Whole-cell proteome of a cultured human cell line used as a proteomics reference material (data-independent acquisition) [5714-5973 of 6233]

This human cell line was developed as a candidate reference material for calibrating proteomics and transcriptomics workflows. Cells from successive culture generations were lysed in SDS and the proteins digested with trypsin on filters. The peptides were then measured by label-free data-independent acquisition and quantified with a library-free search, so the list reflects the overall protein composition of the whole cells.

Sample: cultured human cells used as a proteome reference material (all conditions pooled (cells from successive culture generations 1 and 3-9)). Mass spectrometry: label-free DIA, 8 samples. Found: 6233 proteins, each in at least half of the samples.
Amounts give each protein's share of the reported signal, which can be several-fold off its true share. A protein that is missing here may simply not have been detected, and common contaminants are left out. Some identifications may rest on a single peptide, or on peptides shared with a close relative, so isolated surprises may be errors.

5714. GTF3C6, General transcription factor 3C polypeptide 6 [Q969F1] — 5.4 ppm
5715. MIOS, GATOR2 complex protein MIOS [Q9NXC5] — 5.4 ppm
5716. KCNN4, Intermediate conductance calcium-activated potassium channel protein 4 [O15554] — 5.4 ppm
5717. KIF3B, Kinesin-like protein KIF3B [O15066] — 5.4 ppm
5718. TTF2, Transcription termination factor 2 [Q9UNY4] — 5.4 ppm
5719. FAM89A, Protein FAM89A [Q96GI7] — 5.4 ppm
5720. FSAF1, 40S small subunit processome assembly factor 1 [Q8NDD1] — 5.4 ppm
5721. MBOAT1, Membrane-bound glycerophospholipid O-acyltransferase 1 [Q6ZNC8] — 5.4 ppm
5722. ELP6, Elongator complex protein 6 [Q0PNE2] — 5.4 ppm
5723. USP32, Ubiquitin carboxyl-terminal hydrolase 32 [Q8NFA0] — 5.4 ppm
5724. MAN1A1, Mannosyl-oligosaccharide 1,2-alpha-mannosidase IA [P33908] — 5.4 ppm
5725. TFAP4, Transcription factor AP-4 [Q01664] — 5.4 ppm
5726. IBTK, Inhibitor of Bruton tyrosine kinase [Q9P2D0] — 5.4 ppm
5727. MELK, Maternal embryonic leucine zipper kinase [Q14680] — 5.4 ppm
5728. TUBGCP4, Gamma-tubulin complex component 4 [Q9UGJ1] — 5.4 ppm
5729. TFPI, Tissue factor pathway inhibitor [P10646] — 5.4 ppm
5730. TGIF1/TGIF2, Homeobox protein TGIF1 [Q15583] — 5.4 ppm
5731. BCAM, Basal cell adhesion molecule [P50895] — 5.4 ppm
5732. FBXL20, F-box/LRR-repeat protein 20 [Q96IG2] — 5.3 ppm
5733. PHF1, PHD finger protein 1 [O43189] — 5.3 ppm
5734. TAPT1, Transmembrane anterior posterior transformation protein 1 homolog [Q6NXT6] — 5.3 ppm
5735. TMEM181, Transmembrane protein 181 [Q9P2C4] — 5.3 ppm
5736. GPX2, Glutathione peroxidase 2 [P18283] — 5.3 ppm
5737. ANKRD27, Ankyrin repeat domain-containing protein 27 [Q96NW4] — 5.3 ppm
5738. ARFRP1, ADP-ribosylation factor-related protein 1 [Q13795] — 5.3 ppm
5739. ABCC4, ATP-binding cassette sub-family C member 4 [O15439] — 5.3 ppm
5740. VPS8, Vacuolar protein sorting-associated protein 8 homolog [Q8N3P4] — 5.3 ppm
5741. AAMDC, Mth938 domain-containing protein [Q9H7C9] — 5.3 ppm
5742. PRAG1, Inactive tyrosine-protein kinase PRAG1 [Q86YV5] — 5.3 ppm
5743. INO80, Chromatin-remodeling ATPase INO80 [Q9ULG1] — 5.3 ppm
5744. TAOK2, Serine/threonine-protein kinase TAO2 [Q9UL54] — 5.3 ppm
5745. SMG7, Nonsense-mediated mRNA decay factor SMG7 [Q92540] — 5.2 ppm
5746. COMMD4, COMM domain-containing protein 4 [Q9H0A8] — 5.2 ppm
5747. TFPT, TCF3 fusion partner [P0C1Z6] — 5.2 ppm
5748. TM4SF18, Transmembrane 4 L6 family member 18 [Q96CE8] — 5.2 ppm
5749. DDX59, Probable ATP-dependent RNA helicase DDX59 [Q5T1V6] — 5.2 ppm
5750. JMY, Junction-mediating and -regulatory protein [Q8N9B5] — 5.2 ppm
5751. SEMA4B, Semaphorin-4B [Q9NPR2] — 5.2 ppm
5752. ZBTB11, Zinc finger and BTB domain-containing protein 11 [O95625] — 5.2 ppm
5753. NSMCE2, E3 SUMO-protein ligase NSE2 [Q96MF7] — 5.2 ppm
5754. ZNF768, Zinc finger protein 768 [Q9H5H4] — 5.2 ppm
5755. CLASRP, CLK4-associating serine/arginine rich protein [Q8N2M8] — 5.2 ppm
5756. TRIM14, Tripartite motif-containing protein 14 [Q14142] — 5.2 ppm
5757. CLDN2, Claudin-2 [P57739] — 5.1 ppm
5758. GTPBP2, GTP-binding protein 2 [Q9BX10] — 5.1 ppm
5759. GRAMD2B, GRAM domain-containing protein 2B [Q96HH9] — 5.1 ppm
5760. GRPEL2, GrpE protein homolog 2, mitochondrial [Q8TAA5] — 5.1 ppm
5761. ZSWIM8, Zinc finger SWIM domain-containing protein 8 [A7E2V4] — 5.1 ppm
5762. MADD, MAP kinase-activating death domain protein [Q8WXG6] — 5.1 ppm
5763. HSPA2, Heat shock-related 70 kDa protein 2 [P54652] — 5.1 ppm
5764. UACA, Uveal autoantigen with coiled-coil domains and ankyrin repeats [Q9BZF9] — 5.1 ppm
5765. SERPINA2, Alpha-1-antitrypsin-related protein [P20848] — 5.1 ppm
5766. JUND, Transcription factor JunD [P17535] — 5.1 ppm
5767. YJU2, Splicing factor YJU2 [Q9BW85] — 5.1 ppm
5768. EP300, Histone acetyltransferase p300 [Q09472] — 5.1 ppm
5769. RASSF7, Ras association domain-containing protein 7 [Q02833] — 5.1 ppm
5770. CTDSPL2, CTD small phosphatase-like protein 2 [Q05D32] — 5.1 ppm
5771. KLF4, Krueppel-like factor 4 [O43474] — 5.1 ppm
5772. NGRN, Neugrin [Q9NPE2] — 5 ppm
5773. MICAL2, [F-actin]-monooxygenase MICAL2 [O94851] — 5 ppm
5774. PCED1B, PC-esterase domain-containing protein 1B [Q96HM7] — 5 ppm
5775. SERPINF1, Pigment epithelium-derived factor [P36955] — 5 ppm
5776. EDEM1, ER degradation-enhancing alpha-mannosidase-like protein 1 [Q92611] — 5 ppm
5777. RMDN2, Regulator of microtubule dynamics protein 2 [Q96LZ7] — 5 ppm
5778. CAMK1, Calcium/calmodulin-dependent protein kinase type 1 [Q14012] — 4.9 ppm
5779. NUPR1, Nuclear protein 1 [O60356] — 4.9 ppm
5780. JUN, Transcription factor Jun [P05412] — 4.9 ppm
5781. LLGL1, Lethal(2) giant larvae protein homolog 1 [Q15334] — 4.9 ppm
5782. PDPR, Pyruvate dehydrogenase phosphatase regulatory subunit, mitochondrial [Q8NCN5] — 4.9 ppm
5783. RAD51, DNA repair protein RAD51 homolog 1 [Q06609] — 4.9 ppm
5784. NCOA2, Nuclear receptor coactivator 2 [Q15596] — 4.9 ppm
5785. DDX60L, Probable ATP-dependent RNA helicase DDX60-like [Q5H9U9] — 4.9 ppm
5786. CEP97, Centrosomal protein of 97 kDa [Q8IW35] — 4.9 ppm
5787. CNNM4, Metal transporter CNNM4 [Q6P4Q7] — 4.9 ppm
5788. HSD17B7, 3-keto-steroid reductase/17-beta-hydroxysteroid dehydrogenase 7 [P56937] — 4.9 ppm
5789. ZMYM4, Zinc finger MYM-type protein 4 [Q5VZL5] — 4.9 ppm
5790. FAM32A, Protein FAM32A [Q9Y421] — 4.9 ppm
5791. GLIPR2, Golgi-associated plant pathogenesis-related protein 1 [Q9H4G4] — 4.9 ppm
5792. MCOLN1, Mucolipin-1 [Q9GZU1] — 4.9 ppm
5793. ATF7, Cyclic AMP-dependent transcription factor ATF-7 [P17544] — 4.9 ppm
5794. F8A1, 40-kDa huntingtin-associated protein [P23610] — 4.9 ppm
5795. SS18, Protein SSXT [Q15532] — 4.8 ppm
5796. UMAD1, UBAP1-MVB12-associated (UMA)-domain containing protein 1 [C9J7I0] — 4.8 ppm
5797. MIB1, E3 ubiquitin-protein ligase MIB1 [Q86YT6] — 4.8 ppm
5798. HOMER3, Homer protein homolog 3 [Q9NSC5] — 4.8 ppm
5799. FOSL1, Fos-related antigen 1 [P15407] — 4.8 ppm
5800. ST3GAL5, Lactosylceramide alpha-2,3-sialyltransferase [Q9UNP4] — 4.8 ppm
5801. ZDHHC9, Palmitoyltransferase ZDHHC9 [Q9Y397] — 4.8 ppm
5802. CAMSAP1, Calmodulin-regulated spectrin-associated protein 1 [Q5T5Y3] — 4.8 ppm
5803. MALT1, Mucosa-associated lymphoid tissue lymphoma translocation protein 1 [Q9UDY8] — 4.8 ppm
5804. SNIP1, Smad nuclear-interacting protein 1 [Q8TAD8] — 4.8 ppm
5805. DYM, Dymeclin [Q7RTS9] — 4.8 ppm
5806. HAUS7, HAUS augmin-like complex subunit 7 [Q99871] — 4.7 ppm
5807. TEPSIN, AP-4 complex accessory subunit Tepsin [Q96N21] — 4.7 ppm
5808. NUBPL, Iron-sulfur cluster transfer protein NUBPL [Q8TB37] — 4.7 ppm
5809. PIK3CB, Phosphatidylinositol 4,5-bisphosphate 3-kinase catalytic subunit beta isoform [P42338] — 4.7 ppm
5810. DOLPP1, Dolichyldiphosphatase 1 [Q86YN1] — 4.7 ppm
5811. KLF16, Krueppel-like factor 16 [Q9BXK1] — 4.7 ppm
5812. INTS12, Integrator complex subunit 12 [Q96CB8] — 4.7 ppm
5813. KIF18B/KIF18A, Kinesin-like protein KIF18B [Q86Y91] — 4.7 ppm
5814. SSH1, Protein phosphatase Slingshot homolog 1 [Q8WYL5] — 4.7 ppm
5815. CARD19, Caspase recruitment domain-containing protein 19 [Q96LW7] — 4.7 ppm
5816. FBXO9, F-box only protein 9 [Q9UK97] — 4.7 ppm
5817. GPATCH1, G patch domain-containing protein 1 [Q9BRR8] — 4.7 ppm
5818. RAB3IL1, Guanine nucleotide exchange factor for Rab-3A [Q8TBN0] — 4.7 ppm
5819. SPG7, Mitochondrial inner membrane m-AAA protease component paraplegin [Q9UQ90] — 4.7 ppm
5820. MBD4, Methyl-CpG-binding domain protein 4 [O95243] — 4.7 ppm
5821. ERCC1, DNA excision repair protein ERCC-1 [P07992] — 4.6 ppm
5822. TPRN, Taperin [Q4KMQ1] — 4.6 ppm
5823. HEMK2, Methyltransferase HEMK2 [Q9Y5N5] — 4.6 ppm
5824. TCF12, Transcription factor 12 [Q99081] — 4.6 ppm
5825. CEP41, Centrosomal protein of 41 kDa [Q9BYV8] — 4.6 ppm
5826. HIRIP3, HIRA-interacting protein 3 [Q9BW71] — 4.6 ppm
5827. SHARPIN, Sharpin [Q9H0F6] — 4.6 ppm
5828. TTC39A, Tetratricopeptide repeat protein 39A [Q5SRH9] — 4.6 ppm
5829. NME7, Nucleoside diphosphate kinase homolog 7 [Q9Y5B8] — 4.5 ppm
5830. NAGLU, Alpha-N-acetylglucosaminidase [P54802] — 4.5 ppm
5831. SMARCAD1, SWI/SNF-related matrix-associated actin-dependent regulator of chromatin subfamily A containing DEAD/H box 1 [Q9H4L7] — 4.5 ppm
5832. NSMCE3, Non-structural maintenance of chromosomes element 3 homolog [Q96MG7] — 4.5 ppm
5833. CCDC91, Coiled-coil domain-containing protein 91 [Q7Z6B0] — 4.5 ppm
5834. ANKRD52, Serine/threonine-protein phosphatase 6 regulatory ankyrin repeat subunit C [Q8NB46] — 4.5 ppm
5835. FARP2, FERM, ARHGEF and pleckstrin domain-containing protein 2 [O94887] — 4.5 ppm
5836. SLC41A3, Solute carrier family 41 member 3 [Q96GZ6] — 4.5 ppm
5837. SNX11, Sorting nexin-11 [Q9Y5W9] — 4.5 ppm
5838. ACTR6, Actin-related protein 6 [Q9GZN1] — 4.5 ppm
5839. MPPE1, Metallophosphoesterase 1 [Q53F39] — 4.5 ppm
5840. TSR3, 18S rRNA aminocarboxypropyltransferase [Q9UJK0] — 4.5 ppm
5841. GFM2, Ribosome-releasing factor 2, mitochondrial [Q969S9] — 4.5 ppm
5842. VHL, von Hippel-Lindau disease tumor suppressor [P40337] — 4.5 ppm
5843. LZTS2, Leucine zipper putative tumor suppressor 2 [Q9BRK4] — 4.5 ppm
5844. TRIM38, E3 ubiquitin-protein ligase TRIM38 [O00635] — 4.5 ppm
5845. NANP, N-acylneuraminate-9-phosphatase [Q8TBE9] — 4.5 ppm
5846. RUFY2, RUN and FYVE domain-containing protein 2 [Q8WXA3] — 4.5 ppm
5847. TAF5L, TAF5-like RNA polymerase II p300/CBP-associated factor-associated factor 65 kDa subunit 5L [O75529] — 4.5 ppm
5848. GSTT2/GSTT2B, Glutathione S-transferase theta-2 [P0CG29] — 4.5 ppm
5849. TADA2B, Transcriptional adapter 2-beta [Q86TJ2] — 4.4 ppm
5850. IDS, Iduronate 2-sulfatase [P22304] — 4.4 ppm
5851. AGRN, Agrin [O00468] — 4.4 ppm
5852. PCMTD1, Protein-L-isoaspartate O-methyltransferase domain-containing protein 1 [Q96MG8] — 4.4 ppm
5853. SFR1, Swi5-dependent recombination DNA repair protein 1 homolog [Q86XK3] — 4.4 ppm
5854. TERF2, Telomeric repeat-binding factor 2 [Q15554] — 4.4 ppm
5855. CREG1, Protein CREG1 [O75629] — 4.4 ppm
5856. VANGL1, Vang-like protein 1 [Q8TAA9] — 4.4 ppm
5857. USP16, Ubiquitin carboxyl-terminal hydrolase 16 [Q9Y5T5] — 4.4 ppm
5858. LARP6, La-related protein 6 [Q9BRS8] — 4.4 ppm
5859. ALKBH7, Alpha-ketoglutarate-dependent dioxygenase alkB homolog 7, mitochondrial [Q9BT30] — 4.4 ppm
5860. ARHGAP29, Rho GTPase-activating protein 29 [Q52LW3] — 4.4 ppm
5861. C18orf32, UPF0729 protein C18orf32 [Q8TCD1] — 4.4 ppm
5862. SLC23A2, Solute carrier family 23 member 2 [Q9UGH3] — 4.3 ppm
5863. SYNE3, Nesprin-3 [Q6ZMZ3] — 4.3 ppm
5864. INCENP, Inner centromere protein [Q9NQS7] — 4.3 ppm
5865. G2E3, G2/M phase-specific E3 ubiquitin-protein ligase [Q7L622] — 4.3 ppm
5866. ELMO3, Engulfment and cell motility protein 3 [Q96BJ8] — 4.3 ppm
5867. NDUFC1, NADH dehydrogenase [ubiquinone] 1 subunit C1, mitochondrial [O43677] — 4.3 ppm
5868. HSD17B8, (3R)-3-hydroxyacyl-CoA dehydrogenase [Q92506] — 4.3 ppm
5869. FKRP, Ribitol 5-phosphate transferase FKRP [Q9H9S5] — 4.3 ppm
5870. MAPKAPK3, MAP kinase-activated protein kinase 3 [Q16644] — 4.3 ppm
5871. SEZ6L2, Seizure 6-like protein 2 [Q6UXD5] — 4.3 ppm
5872. LIX1L, LIX1-like protein [Q8IVB5] — 4.2 ppm
5873. PINX1, PIN2/TERF1-interacting telomerase inhibitor 1 [Q96BK5] — 4.2 ppm
5874. BPTF, Nucleosome-remodeling factor subunit BPTF [Q12830] — 4.2 ppm
5875. RFX5, DNA-binding protein RFX5 [P48382] — 4.2 ppm
5876. TUFT1, Tuftelin [Q9NNX1] — 4.2 ppm
5877. EML1, Echinoderm microtubule-associated protein-like 1 [O00423] — 4.2 ppm
5878. CNNM3, Metal transporter CNNM3 [Q8NE01] — 4.2 ppm
5879. KANSL3, KAT8 regulatory NSL complex subunit 3 [Q9P2N6] — 4.2 ppm
5880. LHFPL2, LHFPL tetraspan subfamily member 2 protein [Q6ZUX7] — 4.2 ppm
5881. CENPS, Centromere protein S [Q8N2Z9] — 4.2 ppm
5882. PPP1R37, Protein phosphatase 1 regulatory subunit 37 [O75864] — 4.2 ppm
5883. RAD51AP1, RAD51-associated protein 1 [Q96B01] — 4.2 ppm
5884. SPAST, Spastin [Q9UBP0] — 4.2 ppm
5885. RHBDF2, Inactive rhomboid protein 2 [Q6PJF5] — 4.2 ppm
5886. MED9, Mediator of RNA polymerase II transcription subunit 9 [Q9NWA0] — 4.2 ppm
5887. MYLK, Myosin light chain kinase, smooth muscle [Q15746] — 4.2 ppm
5888. BCKDHB, 2-oxoisovalerate dehydrogenase subunit beta, mitochondrial [P21953] — 4.2 ppm
5889. NAGPA, N-acetylglucosamine-1-phosphodiester alpha-N-acetylglucosaminidase [Q9UK23] — 4.2 ppm
5890. TIMM10B, Mitochondrial import inner membrane translocase subunit Tim10 B [Q9Y5J6] — 4.2 ppm
5891. COQ9, Ubiquinone biosynthesis protein COQ9, mitochondrial [O75208] — 4.2 ppm
5892. ING2, Inhibitor of growth protein 2 [Q9H160] — 4.2 ppm
5893. AVEN, Cell death regulator Aven [Q9NQS1] — 4.1 ppm
5894. ELL, RNA polymerase II elongation factor ELL [P55199] — 4.1 ppm
5895. CCDC117, Coiled-coil domain-containing protein 117 [Q8IWD4] — 4.1 ppm
5896. ZNF24, Zinc finger protein 24 [P17028] — 4.1 ppm
5897. DDX43, Probable ATP-dependent RNA helicase DDX43 [Q9NXZ2] — 4.1 ppm
5898. MPHOSPH6, M-phase phosphoprotein 6 [Q99547] — 4.1 ppm
5899. ANXA13, Annexin A13 [P27216] — 4.1 ppm
5900. ARID4B, AT-rich interactive domain-containing protein 4B [Q4LE39] — 4.1 ppm
5901. NT5DC2, 5'-nucleotidase domain-containing protein 2 [Q9H857] — 4.1 ppm
5902. SMC6, Structural maintenance of chromosomes protein 6 [Q96SB8] — 4.1 ppm
5903. CENPC, Centromere protein C [Q03188] — 4.1 ppm
5904. TCF20, Transcription factor 20 [Q9UGU0] — 4.1 ppm
5905. EIF2AK4, eIF-2-alpha kinase GCN2 [Q9P2K8] — 4 ppm
5906. KATNBL1, KATNB1-like protein 1 [Q9H079] — 4 ppm
5907. HLCS, Biotin--protein ligase [P50747] — 4 ppm
5908. MFSD14B, Hippocampus abundant transcript-like protein 1 [Q5SR56] — 4 ppm
5909. TYSND1, Peroxisomal leader peptide-processing protease [Q2T9J0] — 4 ppm
5910. PTPN3, Tyrosine-protein phosphatase non-receptor type 3 [P26045] — 4 ppm
5911. WAC, WW domain-containing adapter protein with coiled-coil [Q9BTA9] — 4 ppm
5912. TREX1, Three-prime repair exonuclease 1 [Q9NSU2] — 4 ppm
5913. PARP10, Protein mono-ADP-ribosyltransferase PARP10 [Q53GL7] — 4 ppm
5914. PRKAB2, 5'-AMP-activated protein kinase subunit beta-2 [O43741] — 4 ppm
5915. MCL1, Induced myeloid leukemia cell differentiation protein Mcl-1 [Q07820] — 4 ppm
5916. CHAF1A, Chromatin assembly factor 1 subunit A [Q13111] — 4 ppm
5917. SLC66A2, Solute carrier family 66 member 2 [Q8N2U9] — 4 ppm
5918. ABCB4, Phosphatidylcholine translocator ABCB4 [P21439] — 4 ppm
5919. ARHGAP27, Rho GTPase-activating protein 27 [Q6ZUM4] — 4 ppm
5920. IDNK, Probable gluconokinase [Q5T6J7] — 4 ppm
5921. ZNHIT6, Box C/D snoRNA protein 1 [Q9NWK9] — 4 ppm
5922. SLC25A51, Mitochondrial nicotinamide adenine dinucleotide transporter SLC25A51 [Q9H1U9] — 4 ppm
5923. SP3, Transcription factor Sp3 [Q02447] — 3.9 ppm
5924. VCAM1, Vascular cell adhesion protein 1 [P19320] — 3.9 ppm
5925. SLC38A10, Solute carrier family 38 member 10 [Q9HBR0] — 3.9 ppm
5926. RNF31, E3 ubiquitin-protein ligase RNF31 [Q96EP0] — 3.9 ppm
5927. EXOSC5, Exosome complex component RRP46 [Q9NQT4] — 3.9 ppm
5928. WWTR1, WW domain-containing transcription regulator protein 1 [Q9GZV5] — 3.9 ppm
5929. FHOD1, FH1/FH2 domain-containing protein 1 [Q9Y613] — 3.9 ppm
5930. ZNF532, Zinc finger protein 532 [Q9HCE3] — 3.9 ppm
5931. CORO1A, Coronin-1A [P31146] — 3.9 ppm
5932. BICRA, BRD4-interacting chromatin-remodeling complex-associated protein [Q9NZM4] — 3.9 ppm
5933. ASMTL, Probable bifunctional dTTP/UTP pyrophosphatase/methyltransferase protein [O95671] — 3.9 ppm
5934. IFIT5, Interferon-induced protein with tetratricopeptide repeats 5 [Q13325] — 3.9 ppm
5935. CAAP1, Caspase activity and apoptosis inhibitor 1 [Q9H8G2] — 3.9 ppm
5936. CLCN6, H(+)/Cl(-) exchange transporter 6 [P51797] — 3.9 ppm
5937. USP30, Ubiquitin carboxyl-terminal hydrolase 30 [Q70CQ3] — 3.9 ppm
5938. COG3, Conserved oligomeric Golgi complex subunit 3 [Q96JB2] — 3.9 ppm
5939. TEFM, Transcription elongation factor, mitochondrial [Q96QE5] — 3.9 ppm
5940. HDAC4/HDAC5, Histone deacetylase 4 [P56524] — 3.9 ppm
5941. RBM45, RNA-binding protein 45 [Q8IUH3] — 3.8 ppm
5942. CHEK2, Serine/threonine-protein kinase Chk2 [O96017] — 3.8 ppm
5943. ZCCHC7, Zinc finger CCHC domain-containing protein 7 [Q8N3Z6] — 3.8 ppm
5944. CRELD1, Protein disulfide isomerase CRELD1 [Q96HD1] — 3.8 ppm
5945. FANCD2, Fanconi anemia group D2 protein [Q9BXW9] — 3.8 ppm
5946. NEK1, Serine/threonine-protein kinase Nek1 [Q96PY6] — 3.8 ppm
5947. NIBAN1, Protein Niban 1 [Q9BZQ8] — 3.8 ppm
5948. SHB, SH2 domain-containing adapter protein B [Q15464] — 3.8 ppm
5949. ADSS1, Adenylosuccinate synthetase isozyme 1 [Q8N142] — 3.8 ppm
5950. SSNA1, Microtubule nucleation factor SSNA1 [O43805] — 3.8 ppm
5951. ANKRD13A, Ankyrin repeat domain-containing protein 13A [Q8IZ07] — 3.8 ppm
5952. UBA7, Ubiquitin-like modifier-activating enzyme 7 [P41226] — 3.8 ppm
5953. ZWINT, Outer kinetochore KNL1 complex subunit ZWINT [O95229] — 3.7 ppm
5954. FAM83D, Protein FAM83D [Q9H4H8] — 3.7 ppm
5955. MAP7, Ensconsin [Q14244] — 3.7 ppm
5956. SORT1, Sortilin [Q99523] — 3.7 ppm
5957. DOCK6, Dedicator of cytokinesis protein 6 [Q96HP0] — 3.7 ppm
5958. SFXN2, Sideroflexin-2 [Q96NB2] — 3.7 ppm
5959. MIGA1, Mitoguardin 1 [Q8NAN2] — 3.7 ppm
5960. HMGCR, 3-hydroxy-3-methylglutaryl-coenzyme A reductase [P04035] — 3.7 ppm
5961. MTMR9, Myotubularin-related protein 9 [Q96QG7] — 3.7 ppm
5962. PEMT, Phosphatidylethanolamine N-methyltransferase [Q9UBM1] — 3.7 ppm
5963. CASC3, Protein CASC3 [O15234] — 3.7 ppm
5964. FGF2, Fibroblast growth factor 2 [P09038] — 3.6 ppm
5965. NAA30, N-alpha-acetyltransferase 30 [Q147X3] — 3.6 ppm
5966. HECTD4, Probable E3 ubiquitin-protein ligase HECTD4 [Q9Y4D8] — 3.6 ppm
5967. CCNB2, G2/mitotic-specific cyclin-B2 [O95067] — 3.6 ppm
5968. SLC35A3, UDP-N-acetylglucosamine transporter [Q9Y2D2] — 3.6 ppm
5969. RRN3, RNA polymerase I-specific transcription initiation factor RRN3 [Q9NYV6] — 3.6 ppm
5970. CENPU, Centromere protein U [Q71F23] — 3.6 ppm
5971. FOXJ2, Forkhead box protein J2 [Q9P0K8] — 3.6 ppm
5972. TPST2, Protein-tyrosine sulfotransferase 2 [O60704] — 3.6 ppm
5973. NHLRC3, NHL repeat-containing protein 3 [Q5JS37] — 3.6 ppm